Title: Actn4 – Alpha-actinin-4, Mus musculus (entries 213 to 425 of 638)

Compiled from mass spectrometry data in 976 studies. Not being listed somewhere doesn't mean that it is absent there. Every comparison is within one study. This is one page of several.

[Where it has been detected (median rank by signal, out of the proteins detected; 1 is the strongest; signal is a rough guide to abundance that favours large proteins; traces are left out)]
- bone marrow-derived dendritic cells; no. 190 of 2900 (2 studies, 160 to 220)
- pluripotent stem cells; no. 290 of 7000 (1 study)
- activated T cells; no. 170 of 2300 (1 study)
- cortical projection neurons; no. 130 of 1400 (1 study)
- CGR8 cells; no. 280 of 6000 (1 study)
- colon secretory progenitor cells; no. 120 of 1100 (1 study)
- aortic arch; no. 150 of 1700 (3 studies, 54 to 310)
- colon tuft cells; no. 100 of 830 (1 study)
- calvaria; no. 240 of 4600 (1 study)
- right atrium; no. 270 of 5500 (2 studies, 240 to 300)
- tendon; no. 200 of 3000 (2 studies, 120 to 280)
- oocytes and preimplantation embryos; no. 190 of 2600 (1 study)
- spinal cord neural stem cells; no. 270 of 5400 (1 study)
- MC3T3 cells; no. 82 of 480 (1 study)
- bone marrow-derived dendritic cells (Mus musculus with Murine coronavirus); no. 190 of 2600 (1 study)
- splenic CD4+ T cells; no. 150 of 1700 (1 study)
- EpH4 cells; no. 160 of 1800 (1 study)
- cortical neurons (Mus musculus with West Nile virus); no. 260 of 4800 (1 study)
- neural stem cells; no. 230 of 3600 (4 studies, 110 to 670)
- seminal vesicle; no. 91 of 560 (1 study)
- KP-1 cells; no. 230 of 3600 (1 study)
- cancer-associated fibroblasts; no. 290 of 5500 (1 study)
- left atrium; no. 280 of 5300 (2 studies, 250 to 320)
- cultured hippocampal neurons; no. 270 of 4400 (1 study)
- liver; no. 270 of 4300 (95 studies, middle half 130 to 460)
- spermatocytes; no. 340 of 7000 (1 study)
- KPK cells; no. 250 of 3700 (1 study)
- GT1-7 cells; no. 250 of 3700 (1 study)
- pancreas; no. 290 of 4800 (4 studies, 170 to 340)
- BV-2 cells; no. 330 of 6000 (5 studies, 270 to 450)
- immortalized macrophages; no. 250 of 3400 (2 studies, 130 to 360)
- embryo; no. 310 of 5400 (2 studies, 130 to 490)
- sciatic nerve; no. 320 of 5500 (6 studies, 89 to 530)
- cardiac outflow tract; no. 340 of 6200 (1 study)
- muscle-tendon junction; no. 260 of 3400 (1 study)
- aortic root; no. 220 of 2400 (1 study)
- cortical cultures; no. 230 of 2700 (2 studies, 150 to 300)
- oocytes; no. 200 of 2000 (8 studies, middle half 140 to 400)
- synovial fluid; no. 200 of 2000 (1 study)
- adipose tissue; no. 360 of 6500 (1 study)
- primary myoblasts; no. 320 of 5000 (2 studies, 120 to 530)
- hepatocytes; no. 290 of 3900 (5 studies, 75 to 480)
- Pfa1 cells; no. 290 of 4100 (1 study)
- C2C12 myotubes; no. 280 of 3700 (4 studies, 19 to 1100)
- suprachiasmatic nucleus; no. 180 of 1500 (1 study)
- subcutaneous white adipose tissue; no. 370 of 6100 (3 studies, 210 to 720)
- MII oocytes; no. 290 of 3800 (4 studies, 140 to 560)
- visceral adipose tissue; no. 380 of 6300 (2 studies, 160 to 590)
- Paneth cells; no. 320 of 4600 (1 study)
- Paneth cells (Mus musculus with Salmonella enterica); no. 330 of 4600 (1 study)
- muscle; no. 290 of 3500 (2 studies, 230 to 350)
- intestinal villus; no. 160 of 1000 (1 study)
- midbrain; no. 350 of 5100 (1 study)
- primary hepatocytes; no. 350 of 4900 (2 studies, 230 to 480)
- subcutaneous adipose tissue; no. 400 of 6200 (2 studies, 190 to 600)
- dorsal root ganglion; no. 450 of 7900 (3 studies, 180 to 490)
- bronchoalveolar lavage fluid; no. 160 of 1100 (3 studies, 93 to 320)
- right ventricle; no. 350 of 4800 (4 studies, 110 to 420)
- peripheral nerve; no. 280 of 2900 (1 study)
- brain; no. 340 of 4400 (44 studies, middle half 260 to 570)
- neural progenitor cells; no. 350 of 4600 (2 studies, 120 to 590)
- neural retina; no. 420 of 6200 (2 studies, 130 to 720)
- NSC-34 cells; no. 430 of 6300 (1 study)
- RIL-175 cells; no. 240 of 1900 (1 study)
- astrocytes; no. 450 of 6800 (2 studies, 170 to 730)
- lineage-negative bone marrow cells; no. 340 of 4000 (1 study)
- Neuro-2a cells; no. 400 of 5200 (4 studies, 260 to 920)
- left ventricle; no. 380 of 4700 (6 studies, 120 to 700)
- olfactory bulb; no. 340 of 3600 (3 studies, 190 to 480)
- intestinal dendritic cells; no. 140 of 580 (1 study)
- leukemia stem cells; no. 440 of 6100 (2 studies, 410 to 480)
- brown adipose tissue; no. 330 of 3300 (11 studies, middle half 200 to 430)
- J774A.1 cells; no. 320 of 3200 (2 studies, 130 to 520)
- cortex; no. 290 of 2500 (5 studies, 98 to 2500)
- liver-recruited macrophages; no. 390 of 4600 (1 study)
- kidney tubules; no. 460 of 6100 (2 studies, 420 to 490)
- late 2-cell embryo; no. 430 of 5200 (2 studies, 310 to 560)
- femur; no. 370 of 3700 (2 studies, 210 to 530)
- thalamus; no. 440 of 5200 (2 studies, 220 to 650)
- γδT17 cells; no. 480 of 6100 (1 study)
- humerus; no. 98 of 240 (1 study)
- 3T3-L1 adipocytes; no. 350 of 3000 (1 study)
- motor cortex; no. 290 of 2100 (1 study)
- immortalized bone marrow-derived macrophages; no. 430 of 4400 (5 studies, 110 to 630)
- Hoxb8-derived neutrophils; no. 410 of 3900 (1 study)
- ventral tegmental area; no. 370 of 3200 (1 study)
- gonadal white adipose tissue; no. 210 of 1000 (1 study)
- medial prefrontal cortex; no. 330 of 2400 (1 study)
- late 1-cell embryo; no. 490 of 5200 (2 studies, 360 to 620)
- bone marrow-derived macrophages (Mus musculus with Mycobacterium avium); no. 310 of 2100 (1 study)
- small intestine epithelium; no. 440 of 4200 (2 studies, 210 to 670)
- primary neurons; no. 490 of 5000 (2 studies, 140 to 840)
- striatum; no. 480 of 4700 (11 studies, middle half 350 to 610)
- frontal cortex; no. 460 of 4200 (3 studies, 220 to 580)
- corpus callosum; no. 510 of 5100 (2 studies, 220 to 810)
- heart; no. 430 of 3500 (34 studies, middle half 270 to 680)
- RAW264.7 cells; no. 440 of 3800 (6 studies, 110 to 1300)
- flexor digitorum brevis muscle; no. 290 of 1700 (1 study)
- splenic red pulp macrophages; no. 580 of 6400 (1 study)
- retina; no. 410 of 3000 (16 studies, middle half 160 to 470)
- J774A.1 cells (Mus musculus with Mycobacterium smegmatis); no. 160 of 430 (1 study)
- microglia; no. 570 of 5600 (10 studies, middle half 450 to 640)
- hippocampus; no. 510 of 4100 (47 studies, middle half 330 to 720)
- MEF cells; no. 570 of 5100 (1 study)
- cortical GFP-negative cells; no. 500 of 3900 (2 studies, 370 to 630)
- peritoneal macrophages; no. 660 of 6800 (1 study)
- carotid artery; no. 140 of 300 (1 study)
- heart infarct border zone; no. 450 of 2900 (1 study)
- heart left ventricle; no. 420 of 2500 (8 studies, middle half 340 to 440)
- cecal submucosal edema; no. 390 of 2100 (1 study)
- BMA3.1A7 cells; no. 640 of 5500 (1 study)
- Hepa 1-6 cells; no. 690 of 6100 (2 studies, 240 to 1100)
- testis; no. 660 of 5500 (8 studies, middle half 390 to 800)
- intestinal smooth muscle; no. 280 of 960 (1 study)
- bone marrow stromal cells; no. 250 of 800 (1 study)
- cortical neurons; no. 630 of 4900 (9 studies, middle half 470 to 890)
- embryonic cerebral cortex; no. 750 of 6200 (2 studies, 720 to 790)
- ascites; no. 370 of 1500 (2 studies, 340 to 400)
- intestinal crypts; no. 590 of 3800 (2 studies, 280 to 900)
- gastrocnemius muscle; no. 510 of 2700 (5 studies, 36 to 1600)
- cardiomyocytes; no. 620 of 3900 (2 studies, 450 to 780)
- Hoxb8 progenitor cells; no. 680 of 4800 (1 study)
- LSK hematopoietic stem and progenitor cells; no. 380 of 1500 (1 study)
- sperm; no. 640 of 4200 (3 studies, 320 to 1500)
- marginal zone B cells; no. 730 of 4900 (1 study)
- splenic marginal zone B cells; no. 730 of 4900 (1 study)
- hematopoietic progenitor cells; no. 890 of 6600 (1 study)
- brainstem; no. 790 of 5000 (2 studies, 710 to 870)
- pancreatic ductal adenocarcinoma xenograft (Homo sapiens with Mus musculus); no. 600 of 2800 (1 study)
- skeletal muscle; no. 650 of 3200 (13 studies, middle half 240 to 780)
- Pfa1 embryonic fibroblasts; no. 510 of 1900 (1 study)
- periodontal ligament; no. 260 of 500 (1 study)
- quadriceps muscle; no. 650 of 3100 (3 studies, 520 to 920)
- Renca cells; no. 360 of 920 (1 study)
- bone marrow myeloid cells; no. 200 of 300 (1 study)
- cerebellum; no. 710 of 3500 (12 studies, middle half 600 to 1000)
- soleus muscle; no. 730 of 3500 (6 studies, 420 to 1200)
- tibialis anterior muscle; no. 550 of 2000 (3 studies, 510 to 730)
- intestinal crypt (Paneth cell-enriched); no. 410 of 1000 (1 study)
- extensor digitorum longus muscle; no. 550 of 1600 (1 study)
- Purkinje cells; no. 720 of 2600 (1 study)
- spinal cord; no. 810 of 3300 (6 studies, 350 to 1100)
- blood plasma; no. 430 of 900 (4 studies, 320 to 740)
- urine; no. 380 of 640 (3 studies, 370 to 760)
- round spermatids; no. 1200 of 6100 (2 studies, 870 to 1500)
- hypothalamus; no. 1000 of 3900 (9 studies, middle half 630 to 1200)
- caudate putamen; no. 650 of 1500 (1 study)
- cecal contents (microbial community with Mus musculus); no. 720 of 1800 (1 study)
- forebrain excitatory neurons; no. 1200 of 4700 (1 study)
- inhibitory forebrain neurons; no. 1100 of 3800 (1 study)
- ventral mesencephalon; no. 660 of 1500 (1 study)
- hippocampal CA pyramidal cell layer; no. 1100 of 3800 (1 study)
- nucleus accumbens; no. 770 of 1700 (4 studies, 520 to 1000)
- triceps brachii muscle; no. 840 of 2000 (1 study)
- rod photoreceptors; no. 620 of 1100 (1 study)
- cardiac endothelial cells; no. 900 of 2100 (1 study)
- dentate gyrus granule cell layer; no. 1200 of 3700 (1 study)
- mammary xenograft tumor (Homo sapiens with Mus musculus); no. 1800 of 8100 (1 study)
- feces; no. 630 of 990 (1 study)
- medial forebrain bundle; no. 800 of 1500 (1 study)
- cone photoreceptors; no. 700 of 1100 (1 study)
- cerebrospinal fluid; no. 1100 of 1900 (3 studies, 920 to 1100)
- hippocampal graft (Homo sapiens with Mus musculus); no. 2700 of 7600 (1 study)
- dentate gyrus; no. 2300 of 4700 (1 study)
- reticulocytes; no. 1700 of 2500 (1 study)

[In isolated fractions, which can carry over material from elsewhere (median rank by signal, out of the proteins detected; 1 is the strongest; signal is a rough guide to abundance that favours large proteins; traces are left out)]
- brain endothelial cells, extracellular vesicles; no. 16 of 4900 (1 study)
- E0771 LM2 cells, plasma membrane; no. 17 of 3300 (1 study)
- brain endothelial cells, culture medium; no. 14 of 2000 (1 study)
- T-cell blasts, T-cell immunological synaptosomes; no. 19 of 3300 (1 study)
- MH-S cells, extracellular vesicles; no. 27 of 4300 (1 study)
- 4T1 cells, extracellular vesicles; no. 15 of 1100 (1 study)
- HCA1 hepatocellular carcinoma cells, extracellular vesicles; no. 11 of 560 (1 study)
- embryonic fibroblasts, membranes; no. 33 of 3700 (1 study)
- astrocytes, culture medium; no. 33 of 3400 (1 study)
- kidney, decellularized extracellular matrix; no. 6 of 110 (1 study)
- pancreas, soluble fraction; no. 37 of 4000 (1 study)
- fibroblasts, culture medium; no. 30 of 1900 (2 studies, 14 to 47)
- pancreatic cancer cells, culture medium; no. 39 of 2800 (1 study)
- embryonic stem cells, nucleus; no. 49 of 4200 (3 studies, 42 to 670)
- MIN6 cells, culture medium; no. 25 of 1100 (1 study)
- pancreatic ductal adenocarcinoma cells, integrin adhesion complexes; no. 16 of 420 (1 study)
- 4T1 cells, microvesicles; no. 17 of 460 (1 study)
- GT1-7 cells, mitochondria; no. 47 of 3400 (1 study)
- primary myoblasts, cytoplasm; no. 50 of 3800 (1 study)
- Renca cells, extracellular vesicles; no. 24 of 840 (1 study)
- embryonic stem cells, cytosol; no. 48 of 3300 (1 study)
- embryonic stem cells, acid-extracted histones; no. 22 of 720 (2 studies, 13 to 32)
- gonadal white adipocytes, culture medium; no. 70 of 6900 (1 study)
- 4T1 cells, big extracellular vesicles; no. 22 of 620 (1 study)
- embryonic fibroblasts, cytoplasm; no. 42 of 2000 (1 study)
- hepatocytes, culture medium; no. 35 of 1400 (1 study)
- lung, insoluble fraction; no. 42 of 2000 (1 study)
- dermal microvascular endothelial cells, extracellular vesicles; no. 55 of 3300 (1 study)
- kidney, extracted fraction; no. 49 of 2300 (1 study)
- SCLC cells, extracellular vesicles; no. 55 of 2300 (1 study)
- pancreatic stellate cells, culture medium; no. 19 of 260 (1 study)
- spinal cord, insoluble fraction; no. 80 of 3800 (1 study)
- Melan-a cells, culture medium; no. 41 of 850 (1 study)
- intestinal organoids, mitochondria; no. 73 of 2700 (1 study)
- epiblast stem cells, chromatin; no. 91 of 4000 (1 study)
- GT1-7 cells, light organelle pellet; no. 87 of 3500 (1 study)
- Tm1 cells, culture medium; no. 47 of 940 (1 study)
- lung, nuclear extract; no. 130 of 7400 (1 study)
- placenta, extracellular vesicles; no. 57 of 1200 (1 study)
- C2C12 cells, nucleus; no. 130 of 5800 (1 study)
- bone marrow-derived macrophages, culture medium; no. 59 of 1200 (1 study)
- reprogrammed hepatocytes, culture medium; no. 71 of 1700 (1 study)
- AML12 cells, extracellular vesicles; no. 28 of 240 (1 study)
- liver, post-nuclear supernatant; no. 120 of 3800 (1 study)
- small intestinal epithelial cells, cytosol; no. 130 of 4900 (1 study)
- lung, soluble fraction; no. 82 of 1900 (1 study)
- embryonic fibroblasts, cell surface; no. 59 of 970 (2 studies, 33 to 85)
- spleen macrophages, culture medium; no. 32 of 280 (1 study)